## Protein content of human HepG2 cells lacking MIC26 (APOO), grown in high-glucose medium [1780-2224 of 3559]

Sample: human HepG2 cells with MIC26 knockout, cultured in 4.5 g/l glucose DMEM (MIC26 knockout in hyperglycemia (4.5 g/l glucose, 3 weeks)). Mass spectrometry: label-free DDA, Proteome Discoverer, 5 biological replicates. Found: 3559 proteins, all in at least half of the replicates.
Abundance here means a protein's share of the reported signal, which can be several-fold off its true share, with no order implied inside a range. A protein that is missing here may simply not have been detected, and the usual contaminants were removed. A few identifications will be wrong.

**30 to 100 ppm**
Gene	Protein name
AARS2	Alanine--tRNA ligase, mitochondrial
ABHD11	sn-1-specific diacylglycerol lipase ABHD11
ADI1	Acireductone dioxygenase
AKAP8	A-kinase anchor protein 8
AP3S1	AP-3 complex subunit sigma-1
AQR	RNA helicase aquarius
ARFGAP1	ADP-ribosylation factor GTPase-activating protein 1
ARFGEF2	Brefeldin A-inhibited guanine nucleotide-exchange protein 2
ARHGAP17	Rho GTPase-activating protein 17
ARPC5	Actin-related protein 2/3 complex subunit 5
ATP6V1G1	V-type proton ATPase subunit G 1
BLVRB	Flavin reductase (NADPH)
BRD4	Bromodomain-containing protein 4
BRIX1	Ribosome biogenesis protein BRX1 homolog
CADM1	Cell adhesion molecule 1
CAST	Calpastatin
CCDC86	Coiled-coil domain-containing protein 86
CHTOP	Chromatin target of PRMT1 protein
CLNS1A	Methylosome subunit pICln
COQ9	Ubiquinone biosynthesis protein COQ9, mitochondrial
CST3	Cystatin-C
CYBA	Cytochrome b-245 light chain
DAP3	Small ribosomal subunit protein mS29
DARS2	Aspartate--tRNA ligase, mitochondrial
DDX3Y	ATP-dependent RNA helicase DDX3Y
DHODH	Dihydroorotate dehydrogenase (quinone), mitochondrial
DNAJC10	DnaJ homolog subfamily C member 10
DNAJC19	Mitochondrial import inner membrane translocase subunit TIM14
DPF2	Zinc finger protein ubi-d4
DUSP3	Dual specificity protein phosphatase 3
ECSIT	Evolutionarily conserved signaling intermediate in Toll pathway, mitochondrial
EIF3F	Eukaryotic translation initiation factor 3 subunit F
ENSEMBL:ENSBTAP00000032840	(Bos taurus) similar to apolipoprotein B, partial
EPHX2	Bifunctional epoxide hydrolase 2
FAM169A	Soluble lamin-associated protein of 75 kDa
GJB1	Gap junction beta-1 protein
GTPBP3	5-taurinomethyluridine-[tRNA] synthase subunit GTPB3, mitochondrial
GTPBP4	GTP-binding protein 4
GTPBP6	Putative GTP-binding protein 6
ILVBL	2-hydroxyacyl-CoA lyase 2
ISCU	Iron-sulfur cluster assembly enzyme ISCU
LEO1	RNA polymerase-associated protein LEO1
LIG3	DNA ligase 3
LRBA	Lipopolysaccharide-responsive and beige-like anchor protein
MBNL1	Muscleblind-like protein 1
MRPL18	Large ribosomal subunit protein uL18m
MRPL41	Large ribosomal subunit protein mL41
MRPL55	Large ribosomal subunit protein mL55
MRPS9	Small ribosomal subunit protein uS9m
MYEF2	Myelin expression factor 2
NDEL1	Nuclear distribution protein nudE-like 1
NDUFA5	NADH dehydrogenase [ubiquinone] 1 alpha subcomplex subunit 5
NELFA	Negative elongation factor A
NOC4L	Nucleolar complex protein 4 homolog
NUP43	Nucleoporin Nup43
PDE12	2',5'-phosphodiesterase 12
PIN4	Peptidyl-prolyl cis-trans isomerase NIMA-interacting 4
PIP4K2A	Phosphatidylinositol 5-phosphate 4-kinase type-2 alpha
PPIE	Peptidyl-prolyl cis-trans isomerase E
PPIL4	Peptidyl-prolyl cis-trans isomerase-like 4
PPP1R7	Protein phosphatase 1 regulatory subunit 7
PRCC	Proline-rich protein PRCC
PSIP1	PC4 and SFRS1-interacting protein
PSMB7	Proteasome subunit beta type-7
PTPN11	Tyrosine-protein phosphatase non-receptor type 11
PURA	Transcriptional activator protein Pur-alpha
PWP2	Periodic tryptophan protein 2 homolog
RAB21	Ras-related protein Rab-21
RABAC1	Prenylated Rab acceptor protein 1
RAD21	Double-strand-break repair protein rad21 homolog
RBM12	RNA-binding protein 12
RDH13	Retinol dehydrogenase 13
RPA1	Replication protein A 70 kDa DNA-binding subunit
RPIA	Ribose-5-phosphate isomerase
RPL30	Large ribosomal subunit protein eL30
RPL35	Large ribosomal subunit protein uL29
SAMHD1	Deoxynucleoside triphosphate triphosphohydrolase SAMHD1
SEC11A	Signal peptidase complex catalytic subunit SEC11A
SEC24A	Protein transport protein Sec24A
SHPK	Sedoheptulokinase
SLC39A4	Zinc transporter ZIP4
SMN1	Survival motor neuron protein
SORBS2	Sorbin and SH3 domain-containing protein 2
STK26	Serine/threonine-protein kinase 26
TERF2IP	Telomeric repeat-binding factor 2-interacting protein 1
TFB1M	Dimethyladenosine transferase 1, mitochondrial
TMA7	Translation machinery-associated protein 7
TRAPPC8	Trafficking protein particle complex subunit 8
TRIP12	E3 ubiquitin-protein ligase TRIP12
TRMT1L	tRNA (guanine(27)-N(2))-dimethyltransferase
TRMT61A	tRNA (adenine(58)-N(1))-methyltransferase catalytic subunit TRMT61A
TSNAX	Translin-associated protein X
UTP6	U3 small nucleolar RNA-associated protein 6 homolog
YTHDC1	YTH domain-containing protein 1

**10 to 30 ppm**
Gene name	Protein
AAAS	Aladin
AASDHPPT	L-aminoadipate-semialdehyde dehydrogenase-phosphopantetheinyl transferase
ACAD9	Complex I assembly factor ACAD9, mitochondrial
ACOT8	Acyl-coenzyme A thioesterase 8
ACOT9	Acyl-coenzyme A thioesterase 9, mitochondrial
ACOX2	Peroxisomal acyl-coenzyme A oxidase 2
ACSF3	Malonate--CoA ligase ACSF3, mitochondrial
ACSS2	Acetyl-coenzyme A synthetase, cytoplasmic
ACTR2	Actin-related protein 2
ADK	Adenosine kinase
ADPGK	ADP-dependent glucokinase
AK1	Adenylate kinase isoenzyme 1
AKT1S1	Proline-rich AKT1 substrate 1
ALG1	Chitobiosyldiphosphodolichol beta-mannosyltransferase
ANXA7	Annexin A7
AOX1	Aldehyde oxidase
AP3D1	AP-3 complex subunit delta-1
APOOL	MICOS complex subunit MIC27
ARFGAP2	ADP-ribosylation factor GTPase-activating protein 2
ARHGAP1	Rho GTPase-activating protein 1
ARL1	ADP-ribosylation factor-like protein 1
ARL6IP6	ADP-ribosylation factor-like protein 6-interacting protein 6
ARL8B	ADP-ribosylation factor-like protein 8B
ARPC3	Actin-related protein 2/3 complex subunit 3
ARSA	Arylsulfatase A
ARSL	Arylsulfatase L
ASAP3	Arf-GAP with SH3 domain, ANK repeat and PH domain-containing protein 3
ASGR2	Asialoglycoprotein receptor 2
ASRGL1	Isoaspartyl peptidase/L-asparaginase
ATP5MK	ATP synthase F(0) complex subunit k, mitochondrial
ATP6AP1	V-type proton ATPase subunit S1
ATP6V0A1	V-type proton ATPase 116 kDa subunit a 1
ATP6V1F	V-type proton ATPase subunit F
ATXN2	Ataxin-2
B3GAT3	Galactosylgalactosylxylosylprotein 3-beta-glucuronosyltransferase 3
BCAT1	Branched-chain-amino-acid aminotransferase, cytosolic
BCKDK	Branched-chain alpha-ketoacid dehydrogenase kinase
BID	BH3-interacting domain death agonist
BPIFB2	BPI fold-containing family B member 2
BPNT1	3'(2'),5'-bisphosphate nucleotidase 1
BTF3L4	Transcription factor BTF3 homolog 4
CAD	Multifunctional protein CAD
CARS1	Cysteine--tRNA ligase, cytoplasmic
CASK	Peripheral plasma membrane protein CASK
CDC40	Pre-mRNA-processing factor 17
CDC73	Parafibromin
CDK6	Cyclin-dependent kinase 6
CDKN2AIP	CDKN2A-interacting protein
CELF1	CUGBP Elav-like family member 1
CEMIP2	Cell surface hyaluronidase CEMIP2
CERS2	Ceramide synthase 2
CFDP1	Craniofacial development protein 1
CHAMP1	Chromosome alignment-maintaining phosphoprotein 1
CHMP4B	Charged multivesicular body protein 4b
CLDN6	Claudin-6
CLUH	Clustered mitochondria protein homolog
CNN2	Calponin-2
COPS4	COP9 signalosome complex subunit 4
COPS5	COP9 signalosome complex subunit 5
COQ6	Ubiquinone biosynthesis monooxygenase COQ6, mitochondrial
COQ8A	Atypical kinase COQ8A, mitochondrial
COX7A2	Cytochrome c oxidase subunit 7A2, mitochondrial
COX7A2L	Cytochrome c oxidase subunit 7A2-like, mitochondrial
CPNE3	Copine-3
CRIP2	Cysteine-rich protein 2
CSDE1	Cold shock domain-containing protein E1
CTH	Cystathionine gamma-lyase
CYP2W1	Cytochrome P450 2W1
DBT	Lipoamide acyltransferase component of branched-chain alpha-keto acid dehydrogenase complex, mitochondrial
DCAF13	DDB1- and CUL4-associated factor 13
DCAKD	Dephospho-CoA kinase domain-containing protein
DDX6	Probable ATP-dependent RNA helicase DDX6
DEK	Protein DEK
DHFR	Dihydrofolate reductase
DHRS4	Dehydrogenase/reductase SDR family member 4
DHX16	Pre-mRNA-splicing factor ATP-dependent RNA helicase DHX16
DNAJC9	DnaJ homolog subfamily C member 9
DNPEP	Aspartyl aminopeptidase
DR1	Protein Dr1
ECHDC1	Ethylmalonyl-CoA decarboxylase
EIF3M	Eukaryotic translation initiation factor 3 subunit M
EIF4E	Eukaryotic translation initiation factor 4E
EIF5B	Eukaryotic translation initiation factor 5B
ELP1	Elongator complex protein 1
ELP3	Elongator complex protein 3
EMC2	ER membrane protein complex subunit 2
EMC8	ER membrane protein complex subunit 8
EPDR1	Mammalian ependymin-related protein 1
EPN1	Epsin-1
ERLIN1	Erlin-1
EXOSC5	Exosome complex component RRP46
EXOSC9	Exosome complex component RRP45
FAF2	FAS-associated factor 2
FAM114A1	Protein NOXP20
FAM98A	Protein FAM98A
FBXO2	F-box only protein 2
FKBP9	Peptidyl-prolyl cis-trans isomerase FKBP9
FLAD1	FAD synthase
FLII	Protein flightless-1 homolog
FLNC	Filamin-C
FMNL2	Formin-like protein 2
FOXRED1	FAD-dependent oxidoreductase domain-containing protein 1
GADD45GIP1	Large ribosomal subunit protein mL64
GALE	UDP-glucose 4-epimerase
GALNS	N-acetylgalactosamine-6-sulfatase
GATAD2B	Transcriptional repressor p66-beta
GATC	Glutamyl-tRNA(Gln) amidotransferase subunit C, mitochondrial
GBE1	1,4-alpha-glucan-branching enzyme
GCLM	Glutamate--cysteine ligase regulatory subunit
GET3	ATPase GET3
GLG1	Golgi apparatus protein 1
GLUL	Glutamine synthetase
GLYR1	Cytokine-like nuclear factor N-PAC
GMPR2	GMP reductase 2
GNAI2	Guanine nucleotide-binding protein G(i) subunit alpha-2
GNB2	Guanine nucleotide-binding protein G(I)/G(S)/G(T) subunit beta-2
GOLM2	Protein GOLM2
GOPC	Golgi-associated PDZ and coiled-coil motif-containing protein
GOSR1	Golgi SNAP receptor complex member 1
GPRC5C	G-protein coupled receptor family C group 5 member C
GRB2	Growth factor receptor-bound protein 2
GRWD1	Glutamate-rich WD repeat-containing protein 1
GSE1	Genetic suppressor element 1
GTF3C4	General transcription factor 3C polypeptide 4
GTF3C5	General transcription factor 3C polypeptide 5
H2AC21	Histone H2A type 2-B
H2BC13	Histone H2B type 1-L
H2BC18	Histone H2B type 2-F
HACD3	Very-long-chain (3R)-3-hydroxyacyl-CoA dehydratase 3
HAT1	Histone acetyltransferase type B catalytic subunit
HDHD3	Haloacid dehalogenase-like hydrolase domain-containing protein 3
HGD	Homogentisate 1,2-dioxygenase
HGS	Hepatocyte growth factor-regulated tyrosine kinase substrate
HM13	Signal peptide peptidase
HMG20A	High mobility group protein 20A
HMOX1	Heme oxygenase 1
HNF4A	Hepatocyte nuclear factor 4-alpha
HSD17B2	17-beta-hydroxysteroid dehydrogenase type 2
HSPA13	Heat shock 70 kDa protein 13
HSPA14	Heat shock 70 kDa protein 14
IMPA1	Inositol monophosphatase 1
IRAK1	Interleukin-1 receptor-associated kinase 1
IRF2BP1	Interferon regulatory factor 2-binding protein 1
IRGQ	Immunity-related GTPase family Q protein
ISY1	Pre-mRNA-splicing factor ISY1 homolog
ITGA1	Integrin alpha-1
JPT2	Jupiter microtubule associated homolog 2
KYNU	Kynureninase
LAMB2	Laminin subunit beta-2
LAMP1	Lysosome-associated membrane glycoprotein 1
LAMP2	Lysosome-associated membrane glycoprotein 2
LAMTOR3	Ragulator complex protein LAMTOR3
LARP4	La-related protein 4
LARS2	Leucine--tRNA ligase, mitochondrial
LIG1	DNA ligase 1
LPP	Lipoma-preferred partner
LRRC1	Leucine-rich repeat-containing protein 1
LRWD1	Leucine-rich repeat and WD repeat-containing protein 1
LSM2	U6 snRNA-associated Sm-like protein LSm2
LSM4	U6 snRNA-associated Sm-like protein LSm4
LSM7	U6 snRNA-associated Sm-like protein LSm7
LTA4H	Leukotriene A-4 hydrolase
LYZ	Lysozyme C
MAP1LC3B	Microtubule-associated protein 1 light chain 3 beta
MAP2K2	Dual specificity mitogen-activated protein kinase kinase 2
MAPRE2	Microtubule-associated protein RP/EB family member 2
MAT2A	S-adenosylmethionine synthase isoform type-2
MCM5	DNA replication licensing factor MCM5
MCRS1	Microspherule protein 1
METTL3	N(6)-adenosine-methyltransferase catalytic subunit METTL3
MFF	Mitochondrial fission factor
MOB1A	MOB kinase activator 1A
MOV10	Helicase MOV-10
MPP7	MAGUK p55 subfamily member 7
MRPL49	Large ribosomal subunit protein mL49
MRPS16	Small ribosomal subunit protein bS16m
MRPS2	Small ribosomal subunit protein uS2m
MRPS27	Small ribosomal subunit protein mS27
MRPS33	Small ribosomal subunit protein mS33
MRPS5	Small ribosomal subunit protein uS5m
MRPS6	Small ribosomal subunit protein bS6m
MTARC1	Mitochondrial amidoxime-reducing component 1
MTX1	Metaxin-1
MVK	Mevalonate kinase
MYH14	Myosin-14
MYO1D	Unconventional myosin-Id
NAPG	Gamma-soluble NSF attachment protein
NCBP2	Nuclear cap-binding protein subunit 2
NCKAP1	Nck-associated protein 1
NDUFA2	NADH dehydrogenase [ubiquinone] 1 alpha subcomplex subunit 2
NDUFB3	NADH dehydrogenase [ubiquinone] 1 beta subcomplex subunit 3
NECAP2	Adaptin ear-binding coat-associated protein 2
NEDD8	Ubiquitin-like protein NEDD8
NFYC	Nuclear transcription factor Y subunit gamma
NOP14	Nucleolar protein 14
NOP9	Nucleolar protein 9
NQO2	Ribosyldihydronicotinamide dehydrogenase [quinone]
NT5E	5'-nucleotidase
NUBP2	Cytosolic Fe-S cluster assembly factor NUBP2
NUDT19	Acyl-coenzyme A diphosphatase NUDT19
NUP160	Nuclear pore complex protein Nup160
NUP205	Nuclear pore complex protein Nup205
OAS3	2'-5'-oligoadenylate synthase 3
OTUB1	Ubiquitin thioesterase OTUB1
OXCT1	Succinyl-CoA:3-ketoacid coenzyme A transferase 1, mitochondrial
OXSR1	Serine/threonine-protein kinase OSR1
PAFAH1B2	Platelet-activating factor acetylhydrolase IB subunit alpha2
PALM2AKAP2	PALM2-AKAP2 fusion protein
PCYOX1	Prenylcysteine oxidase 1
PCYT1A	Choline-phosphate cytidylyltransferase A
PDK1	[Pyruvate dehydrogenase (acetyl-transferring)] kinase isozyme 1, mitochondrial
PDPR	Pyruvate dehydrogenase phosphatase regulatory subunit, mitochondrial
PDS5A	Sister chromatid cohesion protein PDS5 homolog A
PEX13	Peroxisomal membrane protein PEX13
PFDN4	Prefoldin subunit 4
PHACTR4	Phosphatase and actin regulator 4
PISD	Phosphatidylserine decarboxylase proenzyme, mitochondrial
PLOD1	Procollagen-lysine,2-oxoglutarate 5-dioxygenase 1
PLS1	Plastin-1
PLXNB2	Plexin-B2
POLE3	DNA polymerase epsilon subunit 3
POLR1D	DNA-directed RNA polymerases I and III subunit RPAC2
POLR2I	DNA-directed RNA polymerase II subunit RPB9
PPA2	Inorganic pyrophosphatase 2, mitochondrial
PPIH	Peptidyl-prolyl cis-trans isomerase H
PPM1B	Protein phosphatase 1B
PPM1F	Protein phosphatase 1F
PPP1R8	Nuclear inhibitor of protein phosphatase 1
PRCP	Lysosomal Pro-X carboxypeptidase
PRKRA	Interferon-inducible double-stranded RNA-dependent protein kinase activator A
PRMT1	Protein arginine N-methyltransferase 1
PRPF38A	Pre-mRNA-splicing factor 38A
PRRC1	Protein PRRC1
PRRC2C	Protein PRRC2C
PRSS8	Prostasin
PTBP3	Polypyrimidine tract-binding protein 3
PTPN1	Tyrosine-protein phosphatase non-receptor type 1
PUS7	Pseudouridylate synthase 7 homolog
PYM1	Partner of Y14 and mago
QPCTL	Glutaminyl-peptide cyclotransferase-like protein
QSOX2	Sulfhydryl oxidase 2
QTRT1	Queuine tRNA-ribosyltransferase catalytic subunit 1
RBM12B	RNA-binding protein 12B
RBM22	Pre-mRNA-splicing factor RBM22
RBM42	RNA-binding protein 42
REEP6	Receptor expression-enhancing protein 6
REXO2	Oligoribonuclease, mitochondrial
RFC2	Replication factor C subunit 2
RFC5	Replication factor C subunit 5
RHOT1	Mitochondrial Rho GTPase 1
RIF1	Telomere-associated protein RIF1
RMDN1	Regulator of microtubule dynamics protein 1
RNF40	E3 ubiquitin-protein ligase BRE1B
RNMT	mRNA cap guanine-N(7) methyltransferase
RPE	Ribulose-phosphate 3-epimerase
RPRD1A	Regulation of nuclear pre-mRNA domain-containing protein 1A
RPRD2	Regulation of nuclear pre-mRNA domain-containing protein 2
RRAS2	Ras-related protein R-Ras2
RRP1	Ribosomal RNA processing protein 1 homolog A
RRP12	RRP12-like protein
RRP15	RRP15-like protein
RRP8	Ribosomal RNA-processing protein 8
RRP9	U3 small nucleolar RNA-interacting protein 2
RSL24D1	Probable ribosome biogenesis protein RLP24
SACM1L	Phosphatidylinositol-3-phosphatase SAC1
SAR1A	Small COPII coat GTPase SAR1A
SCAF11	Protein SCAF11
SCARB1	Scavenger receptor class B member 1
SCARB2	Lysosome membrane protein 2
SCD	Stearoyl-CoA desaturase
SCRN1	Secernin-1
SEC13	Protein SEC13 homolog
SEC24D	Protein transport protein Sec24D
SELENBP1	Methanethiol oxidase
SEPTIN11	Septin-11
SERPINB9	Serpin B9
SF3B4	Splicing factor 3B subunit 4
SF3B5	Splicing factor 3B subunit 5
SH3GLB1	Endophilin-B1
SHTN1	Shootin-1
SIRT5	NAD-dependent protein deacylase sirtuin-5, mitochondrial
SLC39A7	Zinc transporter SLC39A7
SMAP2	Stromal membrane-associated protein 2
SMARCA4	SWI/SNF-related matrix-associated actin-dependent regulator of chromatin subfamily A member 4
SMARCC2	SWI/SNF complex subunit SMARCC2
SMC2	Structural maintenance of chromosomes protein 2
SMNDC1	Survival of motor neuron-related-splicing factor 30
SNTB2	Beta-2-syntrophin
SNX9	Sorting nexin-9
SORBS1	Sorbin and SH3 domain-containing protein 1
SORL1	Sortilin-related receptor
SPAG9	C-Jun-amino-terminal kinase-interacting protein 4
SPECC1L	Cytospin-A
SPG7	Mitochondrial inner membrane m-AAA protease component paraplegin
SPRY4	Protein sprouty homolog 4
SQLE	Squalene monooxygenase
SREK1	Splicing regulatory glutamine/lysine-rich protein 1
SRPK1	SRSF protein kinase 1
STAT1	Signal transducer and activator of transcription 1-alpha/beta
STXBP2	Syntaxin-binding protein 2
STXBP3	Syntaxin-binding protein 3
SUMF2	Inactive C-alpha-formylglycine-generating enzyme 2
SUPV3L1	ATP-dependent RNA helicase SUPV3L1, mitochondrial
TAF7	Transcription initiation factor TFIID subunit 7
TAPBP	Tapasin
TBRG4	FAST kinase domain-containing protein 4
TFAM	Transcription factor A, mitochondrial
TFPI	Tissue factor pathway inhibitor
TGFBR3	Transforming growth factor beta receptor type 3
THEM6	Protein THEM6
THOC2	THO complex subunit 2
THOP1	Thimet oligopeptidase
THUMPD1	THUMP domain-containing protein 1
TIMM9	Mitochondrial import inner membrane translocase subunit Tim9
TM9SF1	Transmembrane 9 superfamily member 1
TM9SF2	Transmembrane 9 superfamily member 2
TMBIM1	Protein lifeguard 3
TMEM126A	Transmembrane protein 126A
TMEM160	Transmembrane protein 160
TMEM209	Transmembrane protein 209
TMEM214	Transmembrane protein 214
TMEM263	Transmembrane protein 263
TP53BP1	TP53-binding protein 1
TRIM71	E3 ubiquitin-protein ligase TRIM71
TRMT112	Multifunctional methyltransferase subunit TRM112-like protein
TRMU	Mitochondrial tRNA-specific 2-thiouridylase 1
TSN	Translin
TSR1	Pre-rRNA-processing protein TSR1 homolog
TUBB6	Tubulin beta-6 chain
TUBG1	Tubulin gamma-1 chain
TWF1	Twinfilin-1
TXN2	Thioredoxin, mitochondrial
UBXN7	UBX domain-containing protein 7
UNC45A	Protein unc-45 homolog A
UNG	Uracil-DNA glycosylase
UROD	Uroporphyrinogen decarboxylase
UTP4	U3 small nucleolar RNA-associated protein 4 homolog
VASN	Vasorin
VMA12	Vacuolar ATPase assembly protein VMA12
VPS26A	Vacuolar protein sorting-associated protein 26A
VSNL1	Visinin-like protein 1
WASF2	Actin-binding protein WASF2
WDR75	WD repeat-containing protein 75
XPO1	Exportin-1
XRCC1	DNA repair protein XRCC1
YAP1	Transcriptional coactivator YAP1
YME1L1	ATP-dependent zinc metalloprotease YME1L1
ZC3H11A	Zinc finger CCCH domain-containing protein 11A
ZC3H4	Zinc finger CCCH domain-containing protein 4
ZNF318	Zinc finger protein 318
ZNF638	Zinc finger protein 638